# Protein abundance in mock-infected human HFFF-TERT foreskin fibroblasts (rows 1–284 of 5695)

HFFF-TERT cells are primary human foetal foreskin fibroblasts immortalised with telomerase, a standard host for studying virus infection. These cultures were mock-infected and harvested at 12 h as the uninfected baseline for a time course of modified vaccinia Ankara (MVA) infection.

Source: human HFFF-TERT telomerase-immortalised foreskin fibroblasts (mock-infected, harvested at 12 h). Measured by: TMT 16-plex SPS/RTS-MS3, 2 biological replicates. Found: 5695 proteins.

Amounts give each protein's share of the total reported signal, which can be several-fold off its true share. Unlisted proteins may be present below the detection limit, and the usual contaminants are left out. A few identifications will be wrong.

| rank | gene | share (%) |
| --- | --- | --- |
| 1 | AHNAK | 1.4 |
| 2 | PLEC | 0.68 |
| 3 | FLNA | 0.57 |
| 4 | MYH9 | 0.5 |
| 5 | DYNC1H1 | 0.47 |
| 6 | COL6A3 | 0.45 |
| 7 | VCL | 0.38 |
| 8 | EEF2 | 0.33 |
| 9 | VIM | 0.33 |
| 10 | ENO1 | 0.3 |
| 11 | PKM | 0.3 |
| 12 | LMNA | 0.3 |
| 13 | FLNC | 0.29 |
| 14 | SPTAN1 | 0.29 |
| 15 | GAPDH | 0.28 |
| 16 | ACTN1 | 0.27 |
| 17 | HSPA8 | 0.26 |
| 18 | TLN1 | 0.26 |
| 19 | HSP90AA1 | 0.25 |
| 20 | IQGAP1 | 0.24 |
| 21 | HSP90B1 | 0.24 |
| 22 | MAP4 | 0.24 |
| 23 | P4HB | 0.23 |
| 24 | CLTC | 0.23 |
| 25 | SPTBN1 | 0.22 |
| 26 | TUBA1A | 0.22 |
| 27 | FASN | 0.21 |
| 28 | ANXA6 | 0.21 |
| 29 | PRKDC | 0.21 |
| 30 | MYOF | 0.21 |
| 31 | ACTA2 | 0.2 |
| 32 | LDHA | 0.19 |
| 33 | ACLY | 0.19 |
| 34 | MAP1B | 0.19 |
| 35 | FN1 | 0.19 |
| 36 | ANXA5 | 0.18 |
| 37 | HSPA5 | 0.18 |
| 38 | HSPD1 | 0.18 |
| 39 | RRBP1 | 0.18 |
| 40 | CCT8 | 0.18 |
| 41 | TUBB3 | 0.17 |
| 42 | CFL1 | 0.17 |
| 43 | XRCC5 | 0.17 |
| 44 | CALR | 0.17 |
| 45 | DST | 0.17 |
| 46 | NCL | 0.17 |
| 47 | H4C1 | 0.17 |
| 48 | TAGLN | 0.17 |
| 49 | ACTN4 | 0.16 |
| 50 | LGALS1 | 0.16 |
| 51 | PGK1 | 0.16 |
| 52 | PFN1 | 0.16 |
| 53 | PLS3 | 0.16 |
| 54 | UBA1 | 0.16 |
| 55 | HNRNPM | 0.15 |
| 56 | EEF1A1 | 0.15 |
| 57 | CCT5 | 0.15 |
| 58 | HNRNPU | 0.15 |
| 59 | XRCC6 | 0.15 |
| 60 | DDB1 | 0.15 |
| 61 | HDLBP | 0.15 |
| 62 | GCN1 | 0.14 |
| 63 | EPRS1 | 0.14 |
| 64 | EEF1A2 | 0.14 |
| 65 | AARS1 | 0.14 |
| 66 | PDIA3 | 0.14 |
| 67 | MVP | 0.14 |
| 68 | PRDX1 | 0.14 |
| 69 | TKT | 0.14 |
| 70 | MYH10 | 0.14 |
| 71 | RPL4 | 0.14 |
| 72 | CAP1 | 0.13 |
| 73 | COPA | 0.13 |
| 74 | MSN | 0.13 |
| 75 | ALDOA | 0.13 |
| 76 | LRPPRC | 0.13 |
| 77 | CKAP4 | 0.13 |
| 78 | HSP90AB1 | 0.13 |
| 79 | CALD1 | 0.13 |
| 80 | AP2B1 | 0.13 |
| 81 | TPI1 | 0.13 |
| 82 | HSPA4 | 0.13 |
| 83 | HSPA9 | 0.13 |
| 84 | COL12A1 | 0.13 |
| 85 | UGDH | 0.12 |
| 86 | LMO7 | 0.12 |
| 87 | SERPINH1 | 0.12 |
| 88 | PPIA | 0.12 |
| 89 | RDX | 0.12 |
| 90 | DHX9 | 0.12 |
| 91 | TALDO1 | 0.12 |
| 92 | ANXA1 | 0.12 |
| 93 | FSCN1 | 0.12 |
| 94 | RPS3 | 0.12 |
| 95 | ATP5F1A | 0.11 |
| 96 | EIF3A | 0.11 |
| 97 | WDR1 | 0.11 |
| 98 | CAND1 | 0.11 |
| 99 | GSN | 0.11 |
| 100 | PARP1 | 0.11 |
| 101 | EEF1G | 0.11 |
| 102 | SNRNP200 | 0.11 |
| 103 | CCT3 | 0.11 |
| 104 | COPG1 | 0.11 |
| 105 | HSPH1 | 0.11 |
| 106 | GARS1 | 0.11 |
| 107 | CCT2 | 0.11 |
| 108 | LDHB | 0.11 |
| 109 | MTHFD1 | 0.11 |
| 110 | DPYSL2 | 0.11 |
| 111 | MACF1 | 0.11 |
| 112 | H2BC18 | 0.11 |
| 113 | CCT6A | 0.11 |
| 114 | HK1 | 0.11 |
| 115 | EHD2 | 0.11 |
| 116 | VDAC1 | 0.11 |
| 117 | DPYSL3 | 0.11 |
| 118 | KPNB1 | 0.11 |
| 119 | RPL3 | 0.11 |
| 120 | IPO5 | 0.1 |
| 121 | PSMD1 | 0.1 |
| 122 | CCT4 | 0.1 |
| 123 | ATIC | 0.1 |
| 124 | ACTG1 | 0.1 |
| 125 | PDIA4 | 0.1 |
| 126 | UTRN | 0.1 |
| 127 | RPL7A | 0.1 |
| 128 | YARS1 | 0.1 |
| 129 | YWHAE | 0.1 |
| 130 | STIP1 | 0.1 |
| 131 | PRPF8 | 0.1 |
| 132 | RPS2 | 0.1 |
| 133 | TCP1 | 0.1 |
| 134 | EIF4G2 | 0.1 |
| 135 | ILF3 | 0.1 |
| 136 | CKAP5 | 0.1 |
| 137 | PA2G4 | 0.1 |
| 138 | TFRC | 0.1 |
| 139 | SEPTIN9 | 0.1 |
| 140 | CCT7 | 0.1 |
| 141 | GANAB | 0.1 |
| 142 | MDH2 | 0.1 |
| 143 | SND1 | 0.099 |
| 144 | KTN1 | 0.099 |
| 145 | G6PD | 0.099 |
| 146 | COL1A1 | 0.099 |
| 147 | EIF5 | 0.098 |
| 148 | RPN1 | 0.098 |
| 149 | DSTN | 0.098 |
| 150 | CLIC1 | 0.097 |
| 151 | TXN | 0.097 |
| 152 | THBS1 | 0.097 |
| 153 | PDCD6IP | 0.097 |
| 154 | RPS9 | 0.097 |
| 155 | XPO1 | 0.096 |
| 156 | CANX | 0.096 |
| 157 | VCP | 0.096 |
| 158 | EEA1 | 0.095 |
| 159 | NUMA1 | 0.095 |
| 160 | NME2 | 0.095 |
| 161 | HADHA | 0.095 |
| 162 | NPM1 | 0.095 |
| 163 | PSME1 | 0.095 |
| 164 | NQO1 | 0.095 |
| 165 | TPM3 | 0.094 |
| 166 | TARS1 | 0.094 |
| 167 | ARCN1 | 0.094 |
| 168 | RACK1 | 0.093 |
| 169 | HNRNPR | 0.093 |
| 170 | RARS1 | 0.093 |
| 171 | COL6A1 | 0.093 |
| 172 | EIF3B | 0.092 |
| 173 | RPL7 | 0.092 |
| 174 | RPLP0 | 0.092 |
| 175 | HSPA1B | 0.091 |
| 176 | UCHL1 | 0.091 |
| 177 | COL1A2 | 0.091 |
| 178 | CSE1L | 0.091 |
| 179 | TRIM28 | 0.091 |
| 180 | SSB | 0.091 |
| 181 | RPS3A | 0.09 |
| 182 | GDI2 | 0.09 |
| 183 | PGD | 0.09 |
| 184 | TUBB4B | 0.09 |
| 185 | HNRNPL | 0.09 |
| 186 | TAGLN2 | 0.09 |
| 187 | CORO1C | 0.089 |
| 188 | NES | 0.088 |
| 189 | EIF4G1 | 0.088 |
| 190 | IDH1 | 0.088 |
| 191 | CLIC4 | 0.087 |
| 192 | COPB1 | 0.087 |
| 193 | MYO1C | 0.087 |
| 194 | ANPEP | 0.087 |
| 195 | DDX1 | 0.086 |
| 196 | RPS16 | 0.086 |
| 197 | TNPO1 | 0.086 |
| 198 | CUL4B | 0.084 |
| 199 | PABPC4 | 0.084 |
| 200 | RPL24 | 0.084 |
| 201 | ITGB1 | 0.084 |
| 202 | RANBP2 | 0.083 |
| 203 | HNRNPK | 0.083 |
| 204 | PGAM1 | 0.083 |
| 205 | PARK7 | 0.083 |
| 206 | TPM4 | 0.083 |
| 207 | DDX17 | 0.083 |
| 208 | PFKP | 0.082 |
| 209 | LIMA1 | 0.081 |
| 210 | PLIN3 | 0.081 |
| 211 | FLNB | 0.081 |
| 212 | DDX39B | 0.081 |
| 213 | PSMD2 | 0.081 |
| 214 | IARS1 | 0.081 |
| 215 | KIF5B | 0.08 |
| 216 | NPEPPS | 0.08 |
| 217 | PPP2R1A | 0.08 |
| 218 | PRDX2 | 0.079 |
| 219 | CNN3 | 0.079 |
| 220 | NSF | 0.079 |
| 221 | SF3B3 | 0.079 |
| 222 | LARS1 | 0.079 |
| 223 | MYLK | 0.079 |
| 224 | DDX3X | 0.079 |
| 225 | PPIB | 0.078 |
| 226 | EZR | 0.078 |
| 227 | ATP5F1B | 0.078 |
| 228 | GSTP1 | 0.078 |
| 229 | ETF1 | 0.078 |
| 230 | HYOU1 | 0.078 |
| 231 | TOP2B | 0.078 |
| 232 | LRP1 | 0.078 |
| 233 | ARPC2 | 0.077 |
| 234 | DIAPH1 | 0.077 |
| 235 | OLA1 | 0.077 |
| 236 | LMNB1 | 0.077 |
| 237 | RPS4X | 0.076 |
| 238 | RPS10 | 0.076 |
| 239 | HNRNPC | 0.076 |
| 240 | EEF1D | 0.076 |
| 241 | TLN2 | 0.076 |
| 242 | AP2A1 | 0.076 |
| 243 | PRDX6 | 0.076 |
| 244 | MDH1 | 0.075 |
| 245 | COL6A2 | 0.075 |
| 246 | TPR | 0.075 |
| 247 | EFTUD2 | 0.075 |
| 248 | PSMC2 | 0.075 |
| 249 | EIF5B | 0.075 |
| 250 | ADH5 | 0.075 |
| 251 | SMC4 | 0.075 |
| 252 | UPF1 | 0.075 |
| 253 | SF3B1 | 0.074 |
| 254 | DDX5 | 0.074 |
| 255 | SEPTIN2 | 0.074 |
| 256 | PSMA1 | 0.073 |
| 257 | GTF2I | 0.073 |
| 258 | GOT2 | 0.073 |
| 259 | LMNB2 | 0.073 |
| 260 | RPS19 | 0.072 |
| 261 | COPB2 | 0.072 |
| 262 | GPI | 0.072 |
| 263 | LRRC59 | 0.072 |
| 264 | EIF3L | 0.072 |
| 265 | RANGAP1 | 0.072 |
| 266 | MAP1A | 0.072 |
| 267 | CAD | 0.072 |
| 268 | YWHAZ | 0.071 |
| 269 | TUBB6 | 0.071 |
| 270 | PSMA6 | 0.071 |
| 271 | GLUD1 | 0.071 |
| 272 | FKBP4 | 0.071 |
| 273 | EEF1B2 | 0.071 |
| 274 | UBR4 | 0.071 |
| 275 | CAST | 0.07 |
| 276 | UGGT1 | 0.07 |
| 277 | LGALS3 | 0.07 |
| 278 | FH | 0.07 |
| 279 | CNN2 | 0.07 |
| 280 | RTCB | 0.07 |
| 281 | HSPB1 | 0.07 |
| 282 | CAVIN1 | 0.069 |
| 283 | MARCKS | 0.069 |
| 284 | CTNNA1 | 0.069 |

The most abundant proteins are large cytoskeletal and adhesion proteins such as AHNAK, plectin, filamin A, myosin-9 and vinculin, along with collagen VI and smooth-muscle actin. This is a typical profile for cultured fibroblasts, which build prominent stress fibres and extracellular matrix.